# Protein-tyrosine sulfotransferase 1 (TPST1) in Homo sapiens

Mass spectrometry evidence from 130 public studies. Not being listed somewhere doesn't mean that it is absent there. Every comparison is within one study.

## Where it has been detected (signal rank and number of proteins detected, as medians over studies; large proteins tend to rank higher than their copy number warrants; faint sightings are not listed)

Huh7 cells (Homo sapiens with SARS coronavirus) | #1900 of 6500 (1 study)
Huh7 cells (Homo sapiens with MERS coronavirus) | #2100 of 6900 (1 study)
bone marrow mesenchymal stem cells | #2300 of 7100 (1 study)
osteoblasts | #2400 of 7100 (1 study)
midbrain organoids | #2400 of 6300 (1 study)
synovial fibroblasts | #2500 of 6000 (1 study)
bone marrow mesenchymal stromal cells | #2500 of 5800 (1 study)
proximal tubular epithelial cells | #2600 of 6400 (1 study)
iPSC-derived endothelial cells | #2700 of 6700 (1 study)
HFFF2 cells (Homo sapiens with Human betaherpesvirus 5) | #2900 of 6800 (1 study)
Hep3B2.1-7 cells | #2800 of 6600 (1 study)
Huh7 cells (Homo sapiens with Severe acute respiratory syndrome coronavirus 2) | #3300 of 7600 (1 study)
cultured cancer cells | #3600 of 8300 (1 study)
valve interstitial cells | #3400 of 7600 (1 study)
osteosarcoma cells | #3300 of 7100 (1 study)
iPSC-derived dopaminergic neurons | #3700 of 8800 (1 study)
hepatic stellate cells | #3200 of 6400 (1 study)
induced hepatocytes | #3100 of 5900 (1 study)
HFFF2 cells | #3300 of 6700 (1 study)
differentiated neural progenitor cells | #3100 of 5900 (1 study)
PNT1A cells | #3100 of 5300 (1 study)
Hs 578T cells | #3300 of 5800 (1 study)
sperm | #3500 of 6800 (2 studies, 3100 to 3900)
iPSC-derived neurons | #3600 of 6900 (3 studies, 2900 to 5100)
dermal fibroblasts | #3400 of 6200 (4 studies, 1700 to 5100)
2-cell embryo | #3400 of 6100 (1 study)
lentoid bodies | #4100 of 8700 (1 study)
skin fibroblasts | #3200 of 5100 (2 studies, 2900 to 3500)
renal proximal tubular epithelial cells | #3900 of 7500 (1 study)
renal proximal tubular epithelial cells (Homo sapiens with BK polyomavirus) | #3900 of 7500 (1 study)
SNU-387 cells | #3600 of 6300 (2 studies, 3300 to 3900)
SNU-423 cells | #3700 of 6600 (1 study)
articular chondrocytes | #3900 of 7200 (1 study)
MRC-5 cells | #3600 of 5900 (1 study)
liver spheroids | #3600 of 5900 (1 study)
1321N1 cells | #5000 of 11000 (1 study)
HMC3 cells | #4400 of 8100 (2 studies, 3100 to 5600)
DAOY cells | #3800 of 5900 (2 studies, 3300 to 4300)
fibroblasts (Homo sapiens with Murine respirovirus) | #4200 of 7300 (1 study)
MRC-5 cells (Homo sapiens with Simian adenovirus Y25 with Severe acute respiratory syndrome coronavirus 2) | #3800 of 5900 (1 study)
cholangiocytes | #4300 of 7500 (1 study)
iPSC-derived cardiomyocytes | #5300 of 11000 (1 study)
endothelial colony forming cells | #4600 of 8300 (1 study)
Huh7 cells | #4500 of 7900 (6 studies, 2300 to 7100)
astrocytes | #3800 of 5600 (1 study)
astrocytes (Homo sapiens with Human immunodeficiency virus 1 with Severe acute respiratory syndrome coronavirus 2) | #3800 of 5600 (1 study)
HAP1 cells | #4300 of 7100 (2 studies, 4000 to 4600)
mesenchymal stem cells | #4000 of 6300 (1 study)
TIG-3 cells | #4200 of 6700 (1 study)
astrocytes (Homo sapiens with Severe acute respiratory syndrome coronavirus 2) | #3800 of 5600 (1 study)
iPSC-derived neural cells | #4800 of 8300 (1 study)
IMR-90 cells | #4600 of 7500 (1 study)
giant cell tumor of bone cells | #4500 of 7000 (1 study)
N/TERT-1 keratinocytes | #4400 of 6900 (1 study)
U2OS cells | #4700 of 7700 (4 studies, 1800 to 5200)
dermal microvascular endothelial cells | #4300 of 6500 (1 study)
MDA-MB-231 cells | #5200 of 9400 (1 study)
fibroblasts | #4700 of 7500 (2 studies, 4200 to 5100)
293T cells | #4700 of 7600 (1 study)
293T cells (Homo sapiens with Severe acute respiratory syndrome coronavirus 2) | #4800 of 7600 (1 study)
iPSC-derived astrocytes (Homo sapiens with JC polyomavirus) | #4900 of 7600 (1 study)
kidney tubular epithelial cells | #5500 of 9200 (1 study)
PANC-1 cells | #5200 of 8400 (1 study)
glioma stem cells | #5300 of 8500 (2 studies, 4500 to 6000)
JJN-3 cells | #5300 of 8400 (1 study)
embryonic stem cells | #4800 of 6900 (1 study)
HT-1080 cells | #5300 of 8200 (1 study)
A-498 cells | #5000 of 7400 (1 study)
HFFF-TERT fibroblasts (Homo sapiens with human cytomegalovirus) | #5000 of 7300 (1 study)
HepG2 cells | #5400 of 8400 (4 studies, 4600 to 6600)
1BR3-hTERT cells | #5100 of 7400 (1 study)
iPSC-derived macrophages | #5700 of 9100 (1 study)
SH-SY5Y cells | #5700 of 8900 (4 studies, 4400 to 6300)
Mast97 cells | #5600 of 8700 (1 study)
RC-K8 cells | #5400 of 7800 (1 study)
aortic endothelial cells | #6000 of 8600 (1 study)
MCF7 cells | #6000 of 8600 (1 study)
LS180 cells | #6800 of 11000 (1 study)
HEK293 cells | #6900 of 11000 (1 study)
MDA-MB-468 cells | #7000 of 11000 (1 study)

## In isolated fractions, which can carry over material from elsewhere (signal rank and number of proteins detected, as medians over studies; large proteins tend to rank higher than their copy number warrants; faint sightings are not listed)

SK-N-AS cells, plasma membrane | #550 of 4400 (1 study)
glioblastoma cells, mitochondria-associated membranes | #1300 of 7500 (1 study)
rhabdomyosarcoma cells, membranes | #990 of 3300 (1 study)
NB-EBC1 cells, plasma membrane | #1200 of 5000 (1 study)
A549 cells, late endosomes (Homo sapiens with Influenza A virus) | #1500 of 7200 (1 study)
NBL-S cells, plasma membrane | #1400 of 4800 (1 study)
metastatic melanoma tissue, extracellular vesicles | #1700 of 6000 (1 study)
fibroblasts, organelles (Homo sapiens with Murine respirovirus) | #1900 of 6700 (1 study)
fibroblasts, organelles | #1900 of 6700 (1 study)

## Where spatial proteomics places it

Golgi apparatus | U2OS cells, MRC-5 cells, fibroblasts, iNeurons

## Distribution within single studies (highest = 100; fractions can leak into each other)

autonomic ganglia cancer cell lines 100, central nervous system cancer cell lines 64, kidney cancer cell lines 46, liver cancer cell lines 42, down to large intestine cancer cell lines 14
HCC1569 cells 100, HCC1187 cells 76, BT-549 cells 57, HCC1937 cells 51, down to SK-BR-3 cells 30
MDA-MB-157 cells 100, SUM149PT cells 88, HCC38 cells 74, CAL-51 cells 67, down to HCC1419 cells 35
MDA-MB-231 cells 100, HCC2157 cells 64, HCC1937 cells 64, BT-549 cells 53, down to MDA-MB-453 cells 29
Kasumi-9 cells 100, P30-OHKUBO cells 69, LC4-1 cells 66, NALM-16 cells 62, down to BE-13 cells 8
iPSC-derived endothelial cells 100, HUVEC 28, induced pluripotent stem cells 17
HuH-6 cells 100, SNU-387 cells 93, Hep3B cells 70, SNU-182 cells 56, down to HLF cells 6
cancer-associated fibroblasts culture medium 100, lung cancer cell lines culture medium 85, colorectal cancer cell lines culture medium 58, pancreatic cancer cell lines culture medium 54
Huh-6 cells 100, SNU-387 cells 91, Hep3B cells 70, SNU-182 cells 55, down to HLF cells 6

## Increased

6 Gy irradiation (48 h) vs untreated, in PBRM1 knockout cells [human 1BR3-hTERT immortalized fibroblasts]: 1.4x (n=2)
influenza A virus infection (18 h) vs mock [human A549 cells]: 2.1x (n=3)
cortical organoids (IDMA medium) vs undifferentiated iPSCs [10-week cortical organoids differentiated from human induced pluripotent stem cells vs human induced pluripotent stem cells (UCLiOO017-A-1 line)]: quantified only in IDMA organoid (n=3)
TGFB1 (10 ng/mL, 48 h) vs untreated [human HCCLM3 hepatocellular carcinoma cells]: 2.1x (n=3)
COX6B1 knockout vs wild type [human HEK293 cells]: 1.8x (n=3)
ATP5F1B knockout vs wild type [human HEK293 cells]: 2.4x (n=3)
chronic heat stress 39 °C for 4 days vs 37 °C, wild type [human HEK293T cells]: 1.7x (n=3)
chronic heat stress 39 °C for 4 days vs 37 °C, Hsp90α knockout [human HEK293T cells]: 1.9x (n=3)
NDUFA8 knockout vs wild type [human HEK293T cells]: 1.7x (n=3)
LYN knockout vs wild type [secreted proteins in serum-free conditioned medium of human HS-5 bone marrow stromal cells]: quantified only in LYN KO (n=3)
induced hepatocytes vs iPSCs, both control [induced hepatocytes differentiated from human iPSCs in culture vs human induced pluripotent stem cells]: 2.3x (n=5)
day 1 vs day 0 of neuronal differentiation [H9 human embryonic stem cells differentiating into induced neurons by NGN2 induction]: 2x (n=2)
day 2 vs day 0 of neuronal differentiation [H9 human embryonic stem cells differentiating into induced neurons by NGN2 induction]: 2.4x (n=2)
day 4 vs day 0 of neuronal differentiation [H9 human embryonic stem cells differentiating into induced neurons by NGN2 induction]: 3x (n=2)
day 6 vs day 0 of neuronal differentiation [H9 human embryonic stem cells differentiating into induced neurons by NGN2 induction]: 3.1x (n=2); this study has 4 more such comparisons
ATG12 knockout vs wild type [human H9 embryonic stem cell-derived induced neurons at day 20 of differentiation]: 1.4x (n=4)
JC polyomavirus infection (day 28) vs mock infection [small extracellular vesicles from the supernatant of human iPSC-derived astrocytes]: 3.2x (n=4)
iPSC-derived endothelial cells (day 21) vs undifferentiated iPSCs [human iPSC-derived endothelial cells vs human induced pluripotent stem cells]: 4.8x (n=3)
day 4 of differentiation vs day 0 iPSCs [human Ff-I01 iPSCs differentiated into hepatocyte-like cells in 2D culture]: 3.9x (n=2)
day 7 of differentiation vs day 0 iPSCs [human Ff-I01 iPSCs differentiated into hepatocyte-like cells in 2D culture]: 4.2x (n=3)
day 9 of differentiation vs day 0 iPSCs [human Ff-I01 iPSCs differentiated into hepatocyte-like cells in 2D culture]: 2.6x (n=3)
day 11 of differentiation vs day 0 iPSCs [human Ff-I01 iPSCs differentiated into hepatocyte-like cells in 2D culture]: 2.8x (n=3); this study has 3 more such comparisons
CL1-5 cell line vs CL1-0 cell line [membrane proteins from human lung adenocarcinoma cell lines]: quantified only in CL1-5 (n=3)
cisplatin-resistant vs cisplatin-sensitive [human MDA-MB-231 triple-negative breast cancer cells]: quantified only in cisplatin resistant (n=3)
palbociclib (7 days) vs DMSO, in serum-containing medium [human MDA-MB-231 breast cancer cells]: 1.4x (n=2)
palbociclib (7 days) vs DMSO, serum-free medium for the last 24 h [human MDA-MB-231 breast cancer cells]: 1.4x (n=3)
sotorasib plus JWJ-01-306 vs sotorasib alone (3 days) [human pancreatic ductal adenocarcinoma cells]: 1.6x (n=3)
JWJ-01-306 (5 days) vs DMSO [human pancreatic ductal adenocarcinoma cells]: 1.8x (n=3)
day 3 vs day 0 of neuronal induction, 2D culture [human ReNcell neural stem cells differentiated into neurons]: 1.9x (n=2)
day 8 vs day 0 of neuronal induction, 2D culture [human ReNcell neural stem cells differentiated into neurons]: 1.9x (n=2)
day 18 vs day 0 of neuronal induction, 2D culture [human ReNcell neural stem cells differentiated into neurons]: 1.8x (n=2)
retinoic acid in 10% FBS for 6 days vs undifferentiated [human SH-SY5Y neuroblastoma cells]: 7.8x (n=3)
retinoic acid then retinoic acid plus TPA in 10% FBS for 6 days vs undifferentiated [human SH-SY5Y neuroblastoma cells]: 6.7x (n=3)
retinoic acid in 3% FBS for 6 days vs undifferentiated [human SH-SY5Y neuroblastoma cells]: 4.9x (n=3)
retinoic acid then retinoic acid plus TPA in 3% FBS for 6 days vs undifferentiated [human SH-SY5Y neuroblastoma cells]: 5x (n=3)
MPP8 knockout vs non-targeting control [human SK-N-BE2 neuroblastoma cells expressing Cas9]: quantified only in MPP8 knockout (n=3)
reconditioning with whole blood vs decellularized [tissue-engineered human veins]: 1.4x (n=15)

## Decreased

Torin vs DMSO [cultured human cells (FamC set)]: 1.4x (n=4)
conversion into adipocyte-like cells vs non-converted fibroblasts [normal human dermal fibroblasts cultured in vitro]: 2.3x (n=6)
rosiglitazone vs solvent control [adipocytes differentiated in culture from stromal vascular fraction cells of human subcutaneous adipose tissue]: 9.8x (n=7)
PNPLA3-I148M vs wild-type PNPLA3, both treated with oleic acid for 16 h [human Hep3B hepatoma cells with endogenous PNPLA3 (HiBiT-tagged)]: 1.3x (n=8)
dengue virus 2 infection vs mock, in empty-vector control cells [human Huh7.5 hepatoma cells transduced with lentivirus]: 3x (n=5)
iPSC 201B7 vs parental dermal fibroblasts [human induced pluripotent stem cells 201B7 vs human dermal fibroblasts HDF1388 in culture]: 2.9x (n=3)
10 nM obatoclax (24 h) vs DMSO, in P525L mutant FUS-eGFP neurons [iPSC-derived neurons expressing FUS-eGFP]: 1.5x
erdafitinib-resistant vs parental [human JMSU1 bladder cancer cells]: 1.8x (n=3)
CD44 siRNA knockdown vs control [human MDA-MB-231 breast cancer cells]: 1.4x (n=3)
palbociclib (7 days) vs DMSO [serum-free culture medium of human MDA-MB-231 breast cancer cells]: 1.5x (n=3)
doxycycline-induced EWSR1-FLI1 knockdown vs untreated [human RD-ES Ewing sarcoma cells with doxycycline-inducible EWSR1-FLI1 shRNA]: 1.7x (n=3)
rosiglitazone vs DMSO (8 days) [in vitro differentiated human SGBS adipocytes]: 1.8x (n=3)
differentiated vs undifferentiated, wild type [human SH-SY5Y neuroblastoma cells]: 1.5x (n=3)
hypoxia vs normoxia, both at pH 6.4 [human SW1222 colorectal cancer cells]: 2.1x (n=3)
SW620 vs SW480 cells [human SW620 colorectal adenocarcinoma cells vs human SW480 colorectal adenocarcinoma cells]: 1.3x (n=3)

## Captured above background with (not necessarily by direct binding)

biotinylated glycoproteins vs non-biotinylated background, TECPR2 mutant cells [culture medium of human 293T cells]: 3.4x (n=4)
OP-1 probe (10 µM) vs null probe (20 µM) [biotin-azide Neutravidin pull-downs of photo-crosslinked probe-labelled proteins from human SJSA-1 cells]: quantified only in OP-1 probe (n=4)

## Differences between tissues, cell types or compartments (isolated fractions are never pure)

CAF secretome vs colorectal cancer cell secretome [Homo sapiens culture medium]: 1.7x higher (n=9)
P1 subpopulation vs unfractionated bulk sEVs [Homo sapiens cardiac progenitor cells extracellular vesicles]: 2.6x lower (n=4)
P2 subpopulation vs unfractionated bulk sEVs [Homo sapiens cardiac progenitor cells extracellular vesicles]: 1.5x lower (n=4)
P1 vs P2 subpopulation [small extracellular vesicles from human cardiac progenitor cell cultures, SEC-separated]: 1.6x lower (n=4)